**Nefh (IF rod domain-containing protein) in Cavia porcellus**

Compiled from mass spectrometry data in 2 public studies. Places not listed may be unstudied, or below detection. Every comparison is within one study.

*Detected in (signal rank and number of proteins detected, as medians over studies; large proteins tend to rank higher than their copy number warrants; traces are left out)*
retina — no. 250 of 6600 (1 study)
cochlea — no. 180 of 1300 (1 study)
sclera — no. 700 of 6100 (1 study)
choroid — no. 4100 of 6700 (1 study)